**VAMP712 (Vesicle-associated membrane protein 712), Arabidopsis thaliana**

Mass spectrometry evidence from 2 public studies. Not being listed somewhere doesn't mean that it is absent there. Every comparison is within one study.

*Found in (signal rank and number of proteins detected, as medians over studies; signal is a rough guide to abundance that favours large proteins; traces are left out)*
seed — rank 2100 of 7800 (1 study)

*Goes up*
Cvi-0 vs Col-0, imbibed seeds, polysomal fraction — seeds of Arabidopsis thaliana accession Cvi-0 vs seeds of Arabidopsis thaliana accession Col-0 — 4.1× (n=3)

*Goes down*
imbibed (48 h) vs freshly harvested seeds, polysomal fraction — seeds of Arabidopsis thaliana accession Col-0 — 7.9× (n=3)